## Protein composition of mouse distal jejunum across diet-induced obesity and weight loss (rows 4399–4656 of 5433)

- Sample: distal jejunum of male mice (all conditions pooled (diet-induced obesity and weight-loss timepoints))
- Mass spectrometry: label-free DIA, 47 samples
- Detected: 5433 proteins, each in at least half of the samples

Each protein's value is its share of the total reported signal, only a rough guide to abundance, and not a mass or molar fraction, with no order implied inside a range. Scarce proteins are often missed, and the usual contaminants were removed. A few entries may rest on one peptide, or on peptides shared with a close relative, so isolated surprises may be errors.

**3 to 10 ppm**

| symbol | accession | protein |
| --- | --- | --- |
| Adam15 | O88839 | Disintegrin and metalloproteinase domain-containing protein 15 |
| Adar | Q99MU3 | Double-stranded RNA-specific adenosine deaminase |
| Adgrg6 | Q6F3F9 | Adhesion G-protein coupled receptor G6 |
| Agap3 | Q8VHH5 | Arf-GAP with GTPase, ANK repeat and PH domain-containing protein 3 |
| Aig1 | Q9D8B1 | Androgen-induced gene 1 protein |
| Aldh3b2 | E9Q3E1 | Aldehyde dehydrogenase family 3 member B2 |
| Anapc1 | P53995 | Anaphase-promoting complex subunit 1 |
| Ank2 | Q8C8R3 | Ankyrin-2 |
| Apobec2 | Q9WV35 | C->U-editing enzyme APOBEC-2 |
| Appl2 | Q8K3G9 | DCC-interacting protein 13-beta |
| Arhgef10l | A2AWP8 | Rho guanine nucleotide exchange factor 10-like protein |
| Arhgef16 | Q3U5C8 | Rho guanine nucleotide exchange factor 16 |
| Armc10 | Q9D0L7 | Armadillo repeat-containing protein 10 |
| Arxes1/Arxes2 | C0HK79 | Adipocyte-related X-chromosome expressed sequence 1 |
| Asf1a | Q9CQE6 | Histone chaperone ASF1A |
| Atp7b | Q64446 | Copper-transporting ATPase 2 |
| Atxn10 | P28658 | Ataxin-10 |
| B3gnt3 | Q5JCS9 | N-acetyllactosaminide beta-1,3-N-acetylglucosaminyltransferase 3 |
| B4galt1 | P15535 | Beta-1,4-galactosyltransferase 1 |
| Bckdha | P50136 | 2-oxoisovalerate dehydrogenase subunit alpha, mitochondrial |
| Bckdk | O55028 | Branched-chain alpha-ketoacid dehydrogenase kinase |
| Bmal1 | Q9WTL8 | Basic helix-loop-helix ARNT-like protein 1 |
| Bpgm | P15327 | Bisphosphoglycerate mutase |
| Calcrl | Q9R1W5 | Calcitonin gene-related peptide type 1 receptor |
| Ccdc6 | D3YZP9 | Coiled-coil domain-containing protein 6 |
| Cd7 | P50283 | T-cell antigen CD7 |
| Cdc16 | Q8R349 | Cell division cycle protein 16 homolog |
| Cdc42bpg | Q80UW5 | Serine/threonine-protein kinase MRCK gamma |
| Cdk1 | P11440 | Cyclin-dependent kinase 1 |
| Cdk18 | Q04899 | Cyclin-dependent kinase 18 |
| Chm | Q9QXG2 | Rab proteins geranylgeranyltransferase component A 1 |
| Chmp6 | P0C0A3 | Charged multivesicular body protein 6 |
| Cltb | Q6IRU5 | Clathrin light chain B |
| Cog5 | Q8C0L8 | Conserved oligomeric Golgi complex subunit 5 |
| Colec12 | Q8K4Q8 | Collectin-12 |
| Ctcf | Q61164 | Transcriptional repressor CTCF |
| Ctps1 | P70698 | CTP synthase 1 |
| Ctu2 | Q3U308 | Cytoplasmic tRNA 2-thiolation protein 2 |
| Cul5 | Q9D5V5 | Cullin-5 |
| Cul7 | Q8VE73 | Cullin-7 |
| Cyhr1 | Q9QXA1 | Cysteine and histidine-rich protein 1 |
| Cyp2c55 | Q9D816 | Cytochrome P450 2C55 |
| Cyp2s1 | Q9DBX6 | Cytochrome P450 2S1 |
| Cyp39a1 | Q9JKJ9 | 24-hydroxycholesterol 7-alpha-hydroxylase |
| Ddx19a | Q61655 | ATP-dependent RNA helicase DDX19A |
| Dhrs13 | Q5SS80 | Dehydrogenase/reductase SDR family member 13 |
| Diablo | Q9JIQ3 | Diablo IAP-binding mitochondrial protein |
| Dio1 | Q61153 | Type I iodothyronine deiodinase |
| Dnajc16 | Q80TN4 | DnaJ homolog subfamily C member 16 |
| Dnajc8 | Q6NZB0 | DnaJ homolog subfamily C member 8 |
| Dnm1 | P39053 | Dynamin-1 |
| Dolk | Q8R2Y3 | Dolichol kinase |
| Dop1a | Q8BL99 | Protein DOP1A |
| Dpp10 | Q6NXK7 | Inactive dipeptidyl peptidase 10 |
| Drg1 | P32233 | Developmentally-regulated GTP-binding protein 1 |
| Dtna | Q9D2N4 | Dystrobrevin alpha |
| Dvl3 | Q61062 | Segment polarity protein dishevelled homolog DVL-3 |
| Dynlrb1 | P62627 | Dynein light chain roadblock-type 1 |
| Eif2s2 | Q99L45 | Eukaryotic translation initiation factor 2 subunit 2 |
| Eif4g3 | Q80XI3 | Eukaryotic translation initiation factor 4 gamma 3 |
| Emg1 | O35130 | Ribosomal RNA small subunit methyltransferase NEP1 |
| Epg5 | Q80TA9 | Ectopic P granules protein 5 homolog |
| Epha2 | Q03145 | Ephrin type-A receptor 2 |
| Ephb3 | P54754 | Ephrin type-B receptor 3 |
| Epn1 | Q80VP1 | Epsin-1 |
| Ercc1 | P07903 | DNA excision repair protein ERCC-1 |
| Evl | P70429 | Ena/VASP-like protein |
| Exoc3 | Q6KAR6 | Exocyst complex component 3 |
| Exoc5 | Q3TPX4 | Exocyst complex component 5 |
| Ext2 | P70428 | Exostosin-2 |
| Fam98b | Q80VD1 | Protein FAM98B |
| Fgf1 | P61148 | Fibroblast growth factor 1 |
| Fig4 | Q91WF7 | Polyphosphoinositide phosphatase |
| Fitm2 | P59266 | Acyl-coenzyme A diphosphatase FITM2 |
| Fkbp10 | Q61576 | Peptidyl-prolyl cis-trans isomerase FKBP10 |
| Fmnl1 | Q9JL26 | Formin-like protein 1 |
| Fmo1 | P50285 | Flavin-containing monooxygenase 1 |
| Gabpa | Q00422 | GA-binding protein alpha chain |
| Galnt12 | Q8BGT9 | Polypeptide N-acetylgalactosaminyltransferase 12 |
| Galt | Q03249 | Galactose-1-phosphate uridylyltransferase |
| Gapvd1 | Q6PAR5 | GTPase-activating protein and VPS9 domain-containing protein 1 |
| Gid8 | Q9D7M1 | Glucose-induced degradation protein 8 homolog |
| Gimap4 | Q99JY3 | GTPase IMAP family member 4 |
| Git1 | Q68FF6 | ARF GTPase-activating protein GIT1 |
| Glce | Q9EPS3 | D-glucuronyl C5-epimerase |
| Golga1 | Q9CW79 | Golgin subfamily A member 1 |
| Gosr2 | O35166 | Golgi SNAP receptor complex member 2 |
| Gpam | Q61586 | Glycerol-3-phosphate acyltransferase 1, mitochondrial |
| Gtf3c1 | Q8K284 | General transcription factor 3C polypeptide 1 |
| Heatr5a | Q5PRF0 | HEAT repeat-containing protein 5A |
| Helz2 | E9QAM5 | 3'-5' exoribonuclease HELZ2 |
| Hid1 | Q8R1F6 | Protein HID1 |
| Hook1 | Q8BIL5 | Protein Hook homolog 1 |
| Hpdl | Q8K248 | 4-hydroxyphenylpyruvate dioxygenase-like protein |
| Iba57 | Q8CAK1 | Iron-sulfur cluster assembly factor IBA57, mitochondrial |
| Ighv1-61 | P01749 | Ig heavy chain V region 3 |
| Inpp5b | Q8K337 | Type II inositol 1,4,5-trisphosphate 5-phosphatase |
| Ipo11 | Q8K2V6 | Importin-11 |
| Ipo8 | Q7TMY7 | Importin-8 |
| Jmjd7 | P0C872 | Bifunctional peptidase and (3S)-lysyl hydroxylase Jmjd7 |
| Kcnj8 | P97794 | ATP-sensitive inward rectifier potassium channel 8 |
| Kras | P32883 | GTPase KRas |
| Ktn1 | Q61595 | Kinectin |
| Lamtor1 | Q9CQ22 | Ragulator complex protein LAMTOR1 |
| Lbp | Q61805 | Lipopolysaccharide-binding protein |
| Lig1 | P37913 | DNA ligase 1 |
| Lims1 | Q99JW4 | LIM and senescent cell antigen-like-containing domain protein 1 |
| Lrrc20 | Q8CI70 | Leucine-rich repeat-containing protein 20 |
| Lrrc32 | G3XA59 | Transforming growth factor beta activator LRRC32 |
| Lrrc8a | Q80WG5 | Volume-regulated anion channel subunit LRRC8A |
| Ltn1 | Q6A009 | E3 ubiquitin-protein ligase listerin |
| Mccc2 | Q3ULD5 | Methylcrotonoyl-CoA carboxylase beta chain, mitochondrial |
| Mcpt2 | P15119 | Mast cell protease 2 |
| Mctp2 | Q5RJH2 | Multiple C2 and transmembrane domain-containing protein 2 |
| Med24 | Q99K74 | Mediator of RNA polymerase II transcription subunit 24 |
| Megf6 | Q80V70 | Multiple epidermal growth factor-like domains protein 6 |
| Mgat5 | Q8R4G6 | Alpha-1,6-mannosylglycoprotein 6-beta-N-acetylglucosaminyltransferase A |
| Micu1 | Q8VCX5 | Calcium uptake protein 1, mitochondrial |
| Mipep | A6H611 | Mitochondrial intermediate peptidase |
| Mmp14 | P53690 | Matrix metalloproteinase-14 |
| Mpp7 | Q8BVD5 | MAGUK p55 subfamily member 7 |
| Mrpl10 | Q3TBW2 | Large ribosomal subunit protein uL10m |
| Mrpl13 | Q9D1P0 | Large ribosomal subunit protein uL13m |
| Mrpl24 | Q9CQ06 | Large ribosomal subunit protein uL24m |
| Mrpl37 | Q921S7 | Large ribosomal subunit protein mL37 |
| Mrpl47 | Q8K2Y7 | Large ribosomal subunit protein uL29m |
| Mrps21 | P58059 | Small ribosomal subunit protein bS21m |
| Mthfd1l | Q3V3R1 | Monofunctional C1-tetrahydrofolate synthase, mitochondrial |
| Mtmr14 | Q8VEL2 | Phosphatidylinositol-3,5-bisphosphate 3-phosphatase MTMR14 |
| Nadk2 | Q8C5H8 | NAD kinase 2, mitochondrial |
| Nckap1l | Q8K1X4 | Nck-associated protein 1-like |
| Ndufaf4 | Q9D1H6 | NADH dehydrogenase [ubiquinone] 1 alpha subcomplex assembly factor 4 |
| Necap1 | Q9CR95 | Adaptin ear-binding coat-associated protein 1 |
| Nfs1 | Q9Z1J3 | Cysteine desulfurase |
| Nherf4 | Q99MJ6 | Na(+)/H(+) exchange regulatory cofactor NHE-RF4 |
| Nmd3 | Q99L48 | 60S ribosomal export protein NMD3 |
| Nos2 | P29477 | Nitric oxide synthase, inducible |
| Nr3c1 | P06537 | Glucocorticoid receptor |
| Nrde2 | Q80XC6 | Nuclear exosome regulator NRDE2 |
| Nup107 | Q8BH74 | Nuclear pore complex protein Nup107 |
| Nup62 | Q63850 | Nuclear pore glycoprotein p62 |
| Orm2 | P07361 | Alpha-1-acid glycoprotein 2 |
| Osmr | O70458 | Oncostatin-M-specific receptor subunit beta |
| P01674 | P01674 | Ig kappa chain V-III region PC 2154 |
| Pdcd11 | Q6NS46 | Protein RRP5 homolog |
| Pde1b | Q01065 | Dual specificity calcium/calmodulin-dependent 3',5'-cyclic nucleotide phosphodiesterase 1B |
| Pde2a | Q922S4 | cGMP-dependent 3',5'-cyclic phosphodiesterase |
| Pdxp | P60487 | Chronophin |
| Phip | Q8VDD9 | PH-interacting protein |
| Phlpp2 | Q8BXA7 | PH domain leucine-rich repeat-containing protein phosphatase 2 |
| Pik3c2a | Q61194 | Phosphatidylinositol 4-phosphate 3-kinase C2 domain-containing subunit alpha |
| Pkp3 | Q9QY23 | Plakophilin-3 |
| Pla2r1 | Q62028 | Secretory phospholipase A2 receptor |
| Pofut1 | Q91ZW2 | GDP-fucose protein O-fucosyltransferase 1 |
| Pofut2 | Q8VHI3 | GDP-fucose protein O-fucosyltransferase 2 |
| Ppp1r21 | Q3TDD9 | Protein phosphatase 1 regulatory subunit 21 |
| Prepl | Q8C167 | Prolyl endopeptidase-like |
| Prodh | Q9WU79 | Proline dehydrogenase 1, mitochondrial |
| Prpf31 | Q8CCF0 | U4/U6 small nuclear ribonucleoprotein Prp31 |
| Prpf39 | Q8K2Z2 | Pre-mRNA-processing factor 39 |
| Psmf1 | Q8BHL8 | Proteasome inhibitor PI31 subunit |
| Psmg3 | Q9CZH3 | Proteasome assembly chaperone 3 |
| Ptpn3 | A2ALK8 | Tyrosine-protein phosphatase non-receptor type 3 |
| Ptprs | B0V2N1 | Receptor-type tyrosine-protein phosphatase S |
| Pum1 | Q80U78 | Pumilio homolog 1 |
| Pum3 | Q8BKS9 | Pumilio homolog 3 |
| Pxmp2 | P42925 | Peroxisomal membrane protein 2 |
| Qrich1 | Q3UA37 | Transcriptional regulator QRICH1 |
| Rab11fip1 | Q9D620 | Rab11 family-interacting protein 1 |
| Rab12 | P35283 | Ras-related protein Rab-12 |
| Rab9a | Q9R0M6 | Ras-related protein Rab-9A |
| Rabl3 | Q9D4V7 | Rab-like protein 3 |
| Rad50 | P70388 | DNA repair protein RAD50 |
| Ralgapa2 | A3KGS3 | Ral GTPase-activating protein subunit alpha-2 |
| Rap2b | P61226 | Ras-related protein Rap-2b |
| Rasa3 | Q60790 | Ras GTPase-activating protein 3 |
| Rbm4 | Q8C7Q4 | RNA-binding protein 4 |
| Rbmxl1 | Q91VM5 | RNA binding motif protein, X-linked-like-1 |
| Rcn2 | Q8BP92 | Reticulocalbin-2 |
| Reck | Q9Z0J1 | Reversion-inducing cysteine-rich protein with Kazal motifs |
| Reep5 | Q60870 | Receptor expression-enhancing protein 5 |
| Retsat | Q64FW2 | All-trans-retinol 13,14-reductase |
| Rfc2 | Q9WUK4 | Replication factor C subunit 2 |
| Riok1 | Q922Q2 | Serine/threonine-protein kinase RIO1 |
| Rnaseh2b | Q80ZV0 | Ribonuclease H2 subunit B |
| Rnf121 | Q8R1Z9 | E3 ubiquitin ligase Rnf121 |
| Rnf149 | Q3U2C5 | E3 ubiquitin-protein ligase RNF149 |
| RO60 | O08848 | RNA-binding protein Ro60 |
| RTRAF | Q9CQE8 | RNA transcription, translation and transport factor protein |
| Scfd1 | Q8BRF7 | Sec1 family domain-containing protein 1 |
| Sdcbp2 | Q99JZ0 | Syntenin-2 |
| Sel1l3 | Q80TS8 | Protein sel-1 homolog 3 |
| Serhl | Q9EPB5 | Serine hydrolase-like protein |
| Serpini1 | O35684 | Neuroserpin |
| Sgcb | P82349 | Beta-sarcoglycan |
| Slc2a4 | P14142 | Solute carrier family 2, facilitated glucose transporter member 4 |
| Slc34a2 | Q9DBP0 | Sodium-dependent phosphate transport protein 2B |
| Slc35c2 | Q8VCX2 | Solute carrier family 35 member C2 |
| Slc39a7 | Q31125 | Zinc transporter SLC39A7 |
| Slitrk6 | Q8C110 | SLIT and NTRK-like protein 6 |
| Smc2 | Q8CG48 | Structural maintenance of chromosomes protein 2 |
| Smc6 | Q924W5 | Structural maintenance of chromosomes protein 6 |
| Smoc2 | Q8CD91 | SPARC-related modular calcium-binding protein 2 |
| Sphk1 | Q8CI15 | Sphingosine kinase 1 |
| Srsf4 | Q8VE97 | Serine/arginine-rich splicing factor 4 |
| Stk3 | Q9JI10 | Serine/threonine-protein kinase 3 |
| Stk4 | Q9JI11 | Serine/threonine-protein kinase 4 |
| Suds3 | Q8BR65 | Sin3 histone deacetylase corepressor complex component SDS3 |
| Supt6h | Q62383 | Transcription elongation factor SPT6 |
| Syk | P48025 | Tyrosine-protein kinase SYK |
| Syngr1 | O55100 | Synaptogyrin-1 |
| Tamm41 | Q3TUH1 | Phosphatidate cytidylyltransferase, mitochondrial |
| Taok1 | Q5F2E8 | Serine/threonine-protein kinase TAO1 |
| Taok3 | Q8BYC6 | Serine/threonine-protein kinase TAO3 |
| Tbc1d17 | Q8BYH7 | TBC1 domain family member 17 |
| Tbc1d5 | Q80XQ2 | TBC1 domain family member 5 |
| Tbcel | Q8C5W3 | Tubulin-specific chaperone cofactor E-like protein |
| Tbl3 | Q8C4J7 | Transducin beta-like protein 3 |
| Tbxas1 | P36423 | Thromboxane-A synthase |
| Thbs4 | Q9Z1T2 | Thrombospondin-4 |
| Tiprl | Q8BH58 | TIP41-like protein |
| Tjap1 | Q9DCD5 | Tight junction-associated protein 1 |
| Tk1 | P04184 | Thymidine kinase, cytosolic |
| Tlcd2 | Q8VC26 | TLC domain-containing protein 2 |
| Tlr12 | Q6QNU9 | Toll-like receptor 12 |
| Tlr9 | Q9EQU3 | Toll-like receptor 9 |
| Tm6sf1 | P58749 | Transmembrane 6 superfamily member 1 |
| Tmbim1 | Q8BJZ3 | Protein lifeguard 3 |
| Tmem164 | Q6PHN7 | Transmembrane protein 164 |
| Tmem165 | P52875 | Putative divalent cation/proton antiporter TMEM165 |
| Tmem184a | Q3UFJ6 | Transmembrane protein 184A |
| Tmem59 | Q9QY73 | Transmembrane protein 59 |
| Tmem63a | Q91YT8 | Mechanosensitive cation channel TMEM63A |
| Tprg1l | Q9DBS2 | Tumor protein p63-regulated gene 1-like protein |
| Trabd | Q99JY4 | TraB domain-containing protein |
| Trak1 | Q6PD31 | Trafficking kinesin-binding protein 1 |
| Trip13 | Q3UA06 | Pachytene checkpoint protein 2 homolog |
| Tsr1 | Q5SWD9 | Pre-rRNA-processing protein TSR1 homolog |
| Tubgcp3 | P58854 | Gamma-tubulin complex component 3 |
| U2af1 | Q9D883 | Splicing factor U2AF 35 kDa subunit |
| Uaca | Q8CGB3 | Uveal autoantigen with coiled-coil domains and ankyrin repeats |
| Uba2 | Q9Z1F9 | SUMO-activating enzyme subunit 2 |
| Ube2j1 | Q9JJZ4 | Ubiquitin-conjugating enzyme E2 J1 |
| Ube2l6 | Q9QZU9 | Ubiquitin/ISG15-conjugating enzyme E2 L6 |
| Ubr5 | Q80TP3 | E3 ubiquitin-protein ligase UBR5 |
| Uchl1 | Q9R0P9 | Ubiquitin carboxyl-terminal hydrolase isozyme L1 |
| Unc45a | Q99KD5 | Protein unc-45 homolog A |
| Urgcp | Q5NCI0 | Up-regulator of cell proliferation |
| Usp10 | P52479 | Ubiquitin carboxyl-terminal hydrolase 10 |
| Usp34 | Q6ZQ93 | Ubiquitin carboxyl-terminal hydrolase 34 |
| Usp8 | Q80U87 | Ubiquitin carboxyl-terminal hydrolase 8 |
| Vamp1 | Q62442 | Vesicle-associated membrane protein 1 |
| Wdr75 | Q3U821 | WD repeat-containing protein 75 |
| Xpo4 | Q9ESJ0 | Exportin-4 |
| Xrcc6 | P23475 | X-ray repair cross-complementing protein 6 |
| Zdhhc3 | Q8R173 | Palmitoyltransferase ZDHHC3 |
| Zer1 | Q80ZJ6 | Protein zer-1 homolog |
| Zfr | O88532 | Zinc finger RNA-binding protein |